**39S ribosomal protein L38, mitochondrial (MRPL38) in Sus scrofa**

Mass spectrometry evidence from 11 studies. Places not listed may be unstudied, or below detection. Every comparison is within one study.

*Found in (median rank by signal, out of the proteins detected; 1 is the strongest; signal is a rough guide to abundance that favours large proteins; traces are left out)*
- anterior pituitary cells; no. 1400 of 6400 (1 study)
- left ventricle; no. 1300 of 5000 (1 study)
- right ventricle; no. 1400 of 5000 (1 study)
- longissimus dorsi muscle; no. 1600 of 5100 (1 study)
- jejunum; no. 1400 of 3500 (1 study)
- left atrium; no. 1800 of 5200 (1 study)
- ileum; no. 1400 of 3300 (1 study)
- right atrium; no. 1900 of 5200 (1 study)
- proximal colon; no. 1700 of 3500 (1 study)
- cecum; no. 1700 of 3500 (1 study)
- duodenum; no. 1800 of 3500 (1 study)
- pancreatic ductal organoids; no. 3100 of 8300 (1 study)
- heart left ventricle; no. 2100 of 3500 (1 study)
- granulosa cells; no. 2100 of 3100 (1 study)
- kidney; no. 2300 of 3300 (1 study)
- liver; no. 3100 of 5600 (1 study)
- pancreas; no. 3700 of 6500 (2 studies, 3600 to 3900)